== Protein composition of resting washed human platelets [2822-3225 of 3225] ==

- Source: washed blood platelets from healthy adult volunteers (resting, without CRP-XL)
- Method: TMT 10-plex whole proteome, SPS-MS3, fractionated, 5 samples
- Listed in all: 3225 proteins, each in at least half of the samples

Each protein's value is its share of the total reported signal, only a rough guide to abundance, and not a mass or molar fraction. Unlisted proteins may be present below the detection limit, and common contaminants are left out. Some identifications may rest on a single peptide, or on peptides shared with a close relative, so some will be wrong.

MT-ND5: 4.3 ppm; SLC25A40: 4.3 ppm; MDP1: 4.2 ppm; CC2D1A: 4.2 ppm; SLC25A22: 4.2 ppm; PSME4: 4.2 ppm; UCHL3: 4.2 ppm; CNPY4: 4.2 ppm; DAGLB: 4.2 ppm; ERMP1: 4.1 ppm; MTMR10: 4.1 ppm; MTIF2: 4.1 ppm; SERPINA6: 4.1 ppm; FAH: 4.1 ppm; LGMN: 4.1 ppm.
TBCC: 4.1 ppm; AKT3: 4.1 ppm; POFUT1: 4.1 ppm; BTN3A1: 4.1 ppm; TNS2: 4.1 ppm; TTN: 4.1 ppm; PANK2: 4.1 ppm; ELMOD2: 4.1 ppm; LCP1: 4 ppm; TMEM115: 4 ppm; TTC5: 4 ppm; SPG7: 4 ppm; TIMM50: 4 ppm; METTL13: 4 ppm; GON7: 4 ppm.
AVL9: 4 ppm; HPS4: 4 ppm; WDR59: 4 ppm; LRRC8A: 4 ppm; TYK2: 3.9 ppm; TRIO: 3.9 ppm; IFIT5: 3.9 ppm; PAIP1: 3.9 ppm; HNRNPA2B1: 3.9 ppm; PUS1: 3.9 ppm; CARHSP1: 3.8 ppm; BTN3A2: 3.8 ppm; CETP: 3.8 ppm; MYO1F: 3.8 ppm; ALS2: 3.8 ppm.
TRAPPC12: 3.8 ppm; ASCC2: 3.8 ppm; GLMN: 3.8 ppm; GNB4: 3.8 ppm; TXNL4B: 3.8 ppm; C18orf32: 3.8 ppm; GGCT: 3.8 ppm; MIOS: 3.8 ppm; CCZ1B: 3.8 ppm; UAP1L1: 3.7 ppm; BORCS5: 3.7 ppm; L2HGDH: 3.7 ppm; JCAD: 3.7 ppm; C7orf25: 3.7 ppm; MANBA: 3.7 ppm.
ERO1A: 3.7 ppm; YTHDC2: 3.7 ppm; EHBP1: 3.7 ppm; PARVA: 3.7 ppm; VNN1: 3.7 ppm; RABGAP1L: 3.6 ppm; SIRT3: 3.6 ppm; UBE4A: 3.6 ppm; PHACTR2: 3.6 ppm; ORMDL3: 3.6 ppm; MVK: 3.6 ppm; CCDC88B: 3.6 ppm; RPS8: 3.6 ppm; RPTOR: 3.6 ppm; DOCK2: 3.5 ppm.
SPRYD7: 3.5 ppm; MARK3: 3.5 ppm; SEC24A: 3.5 ppm; UBE2Z: 3.5 ppm; PPP2R5E: 3.5 ppm; MRS2: 3.5 ppm; BCS1L: 3.5 ppm; KIDINS220: 3.5 ppm; SMG8: 3.5 ppm; CETN2: 3.5 ppm; PLPP6: 3.4 ppm; MAT2B: 3.4 ppm; ALDH5A1: 3.4 ppm; FXR2: 3.4 ppm; NF2: 3.4 ppm.
ZFYVE26: 3.4 ppm; RPS28: 3.4 ppm; GATM: 3.4 ppm; GNPNAT1: 3.4 ppm; DNAJC16: 3.4 ppm; DPYD: 3.4 ppm; ANAPC1: 3.4 ppm; UBE3B: 3.4 ppm; ABCD1: 3.4 ppm; TRIP6: 3.4 ppm; ANKRD36: 3.3 ppm; SCRIB: 3.3 ppm; PTER: 3.3 ppm; UGDH: 3.3 ppm; PTBP3: 3.3 ppm.
GBA2: 3.3 ppm; BLTP3A: 3.3 ppm; TIMP2: 3.3 ppm; PLPP7: 3.3 ppm; WNK4: 3.3 ppm; RIOK3: 3.3 ppm; TP53RK: 3.3 ppm; CPOX: 3.3 ppm; MAPRE3: 3.3 ppm; SIGIRR: 3.3 ppm; BCAS3: 3.3 ppm; TBL1XR1: 3.3 ppm; HNRNPR: 3.2 ppm; UBN1: 3.2 ppm; CRELD2: 3.2 ppm.
NIN: 3.2 ppm; STUB1: 3.2 ppm; GATD1: 3.2 ppm; PDCL3: 3.2 ppm; TOR1B: 3.1 ppm; FBXL8: 3.1 ppm; CDK5: 3.1 ppm; TMPO: 3.1 ppm; VPS8: 3.1 ppm; RNF214: 3.1 ppm; UBQLN2: 3.1 ppm; HOMER2: 3.1 ppm; UPF2: 3 ppm; SMAD1: 3 ppm; MRPS27: 3 ppm.
TRIP13: 3 ppm; TUBB2A: 3 ppm; PPP1R18: 3 ppm; EIPR1: 3 ppm; UBAC2: 3 ppm; DGKE: 3 ppm; FCSK: 2.9 ppm; EMC4: 2.9 ppm; WASHC2A: 2.9 ppm; MRPS30: 2.9 ppm; PRMT3: 2.9 ppm; RGS14: 2.9 ppm; SKIC8: 2.9 ppm; VPS54: 2.9 ppm; RAP2C: 2.9 ppm.
DRG1: 2.9 ppm; TAPBP: 2.9 ppm; GPR89A: 2.8 ppm; RRAGA: 2.8 ppm; DLG3: 2.8 ppm; LEMD2: 2.8 ppm; TJAP1: 2.8 ppm; ZDHHC20: 2.8 ppm; DGKZ: 2.8 ppm; PPP4R1: 2.8 ppm; NFX1: 2.8 ppm; CHMP7: 2.8 ppm; GCC2: 2.8 ppm; GOSR1: 2.8 ppm; MIX23: 2.8 ppm.
CDK17: 2.8 ppm; SUSD3: 2.8 ppm; NEDD1: 2.8 ppm; MIF4GD: 2.8 ppm; TBC1D8B: 2.7 ppm; MYO1E: 2.7 ppm; RARS2: 2.7 ppm; ANAPC16: 2.6 ppm; PNPLA8: 2.6 ppm; HABP4: 2.6 ppm; COMMD8: 2.6 ppm; CDC27: 2.6 ppm; PTPRF: 2.6 ppm; MRPL4: 2.6 ppm; PATL1: 2.6 ppm.
EXOC6: 2.6 ppm; PPOX: 2.6 ppm; DECR2: 2.6 ppm; PLTP: 2.6 ppm; PLOD1: 2.6 ppm; PKN2: 2.5 ppm; NFS1: 2.5 ppm; APBA2: 2.5 ppm; ACOX3: 2.5 ppm; MAP7D1: 2.5 ppm; GYPA: 2.4 ppm; RAB9A: 2.4 ppm; YIPF4: 2.4 ppm; DERL1: 2.4 ppm; SUMF2: 2.4 ppm.
PKP2: 2.4 ppm; RHOT1: 2.4 ppm; GGH: 2.4 ppm; ELMO2: 2.4 ppm; BIRC2: 2.4 ppm; MMAB: 2.4 ppm; TPRKB: 2.3 ppm; C2orf69: 2.3 ppm; MON1B: 2.3 ppm; TNXB: 2.3 ppm; LRWD1: 2.3 ppm; GSTM5: 2.3 ppm; ASCC3: 2.3 ppm; OAS3: 2.3 ppm; RPS7: 2.3 ppm.
ABCF2: 2.2 ppm; SRM: 2.2 ppm; SELENOO: 2.2 ppm; ALDH1B1: 2.2 ppm; CABLES1: 2.2 ppm; CNOT11: 2.2 ppm; PDHA2: 2.2 ppm; TOR1AIP1: 2.2 ppm; TRAFD1: 2.2 ppm; EIF4A3: 2.2 ppm; PDXP: 2.2 ppm; ADAM17: 2.2 ppm; EPB41L2: 2.2 ppm; BLTP1: 2.2 ppm; AAGAB: 2.1 ppm.
PABPC4: 2.1 ppm; GOLGA4: 2.1 ppm; FAM120B: 2.1 ppm; UQCC1: 2.1 ppm; NAA80: 2.1 ppm; PARP14: 2.1 ppm; BRAP: 2 ppm; MRPS22: 2 ppm; HSD17B8: 2 ppm; SERPIND1: 2 ppm; HNRNPC: 2 ppm; LAT2: 2 ppm; KLC4: 2 ppm; NPEPL1: 2 ppm; ANKRD36B: 2 ppm.
APOD: 2 ppm; MMP24OS: 2 ppm; LAMB2: 2 ppm; EDC3: 1.9 ppm; TNRC6B: 1.9 ppm; WASHC2C: 1.9 ppm; ZSWIM8: 1.9 ppm; SNX11: 1.9 ppm; WDR82: 1.9 ppm; CNN1: 1.9 ppm; FAM98C: 1.9 ppm; SEC24D: 1.8 ppm; EPB42: 1.8 ppm; LMBRD2: 1.8 ppm; GEMIN4: 1.8 ppm.
HECTD1: 1.8 ppm; MAPK12: 1.8 ppm; XPR1: 1.8 ppm; LBR: 1.7 ppm; LRRC8C: 1.7 ppm; EIF2D: 1.7 ppm; SNX15: 1.7 ppm; SEPSECS: 1.7 ppm; NUDT19: 1.7 ppm; IRAK1: 1.7 ppm; ORMDL1: 1.7 ppm; TRIP11: 1.7 ppm; RPA1: 1.7 ppm; RETREG2: 1.7 ppm; SMG9: 1.7 ppm.
ITIH3: 1.7 ppm; UBE2D1: 1.7 ppm; CYLD: 1.7 ppm; MCF2L: 1.7 ppm; TECPR1: 1.7 ppm; NF1: 1.7 ppm; APIP: 1.7 ppm; GSTM1: 1.7 ppm; SVIL: 1.6 ppm; TRPM4: 1.6 ppm; WDR41: 1.6 ppm; LARS2: 1.6 ppm; ITGAV: 1.6 ppm; CRTC3: 1.6 ppm; PHAF1: 1.6 ppm.
BECN1: 1.6 ppm; AFG2B: 1.6 ppm; OSBPL3: 1.6 ppm; RPS6KC1: 1.6 ppm; LIMK1: 1.6 ppm; HMOX2: 1.6 ppm; TSC2: 1.6 ppm; GUSB: 1.6 ppm; COG7: 1.6 ppm; SAA2: 1.6 ppm; MTX2: 1.6 ppm; PHETA2: 1.6 ppm; RASAL1: 1.5 ppm; BRAF: 1.5 ppm; NAPB: 1.5 ppm.
CDKN1A: 1.5 ppm; SRP68: 1.5 ppm; SPECC1L: 1.5 ppm; CANT1: 1.5 ppm; CLYBL: 1.4 ppm; UBR3: 1.4 ppm; MBLAC2: 1.4 ppm; GALE: 1.4 ppm; ATL2: 1.4 ppm; AGPAT4: 1.4 ppm; MAP3K4: 1.3 ppm; MRPL11: 1.3 ppm; HSPA4L: 1.3 ppm; MOSPD2: 1.3 ppm; GRK3: 1.3 ppm.
NUP214: 1.3 ppm; ZNRF2: 1.3 ppm; SETD3: 1.3 ppm; EIF2B4: 1.3 ppm; HRAS: 1.2 ppm; SMCR8: 1.2 ppm; HAGH: 1.2 ppm; NLRC5: 1.2 ppm; PPP2R5C: 1.2 ppm; RNPEP: 1.2 ppm; OLFML2A: 1.2 ppm; NFAT5: 1.2 ppm; IKBIP: 1.2 ppm; PDXK: 1.2 ppm; ALG11: 1.1 ppm.
SLC1A5: 1.1 ppm; APOBEC3G: 1.1 ppm; PAK1: 1.1 ppm; CBR4: 1.1 ppm; RRAGB: 1.1 ppm; DGKD: 1.1 ppm; TBC1D14: 1.1 ppm; PDCD4: 1.1 ppm; OSBPL11: 1.1 ppm; DCAF11: 1 ppm; CDK16: 1 ppm; IPO8: 1 ppm; AGPAT5: 1 ppm; NAA16: 0.99 ppm; VPS13D: 0.98 ppm.
ALDH1A1: 0.98 ppm; HNRNPDL: 0.98 ppm; SAA1: 0.97 ppm; PSMG1: 0.97 ppm; TRIP4: 0.95 ppm; XPO5: 0.93 ppm; IPO13: 0.9 ppm; IGKV3D-20: 0.89 ppm; MMAA: 0.88 ppm; EVI5L: 0.85 ppm; EPHA7: 0.85 ppm; SPG21: 0.83 ppm; GCLC: 0.81 ppm; AARS2: 0.79 ppm; DTNBP1: 0.79 ppm.
PRPS1L1: 0.78 ppm; RMND1: 0.76 ppm; PNPO: 0.76 ppm; NAA20: 0.75 ppm; CNOT2: 0.74 ppm; NFE2: 0.74 ppm; C2: 0.73 ppm; DHRS13: 0.71 ppm; PIGB: 0.7 ppm; ENG: 0.68 ppm; WNK2: 0.65 ppm; FCN2: 0.61 ppm; SEC23B: 0.59 ppm; GAMT: 0.56 ppm; TTPAL: 0.54 ppm.
KIFAP3: 0.52 ppm; MINPP1: 0.51 ppm; ZC3H7B: 0.51 ppm; RHOB: 0.49 ppm; AFG2A: 0.48 ppm; CLNS1A: 0.48 ppm; NUP133: 0.46 ppm; MAP2K6: 0.43 ppm; MAK: 0.43 ppm; TAB2: 0.43 ppm; HSPA14: 0.42 ppm; TRPC3: 0.4 ppm; TAOK2: 0.4 ppm; GPN3: 0.4 ppm; LRP8: 0.36 ppm.
CDC42BPA: 0.35 ppm; MAP4K4: 0.31 ppm; SLC9A2: 0.29 ppm; PRR5L: 0.27 ppm; UAP1: 0.24 ppm; GORASP1: 0.23 ppm; BIN1: 0.21 ppm; CSNK1G2: 0.2 ppm; FBXW11: 0.2 ppm; RASA2: 0.18 ppm; KIF3C: 0.18 ppm; PYGM: 0.18 ppm; RGS9: 0.16 ppm; NBEA: 0.15 ppm.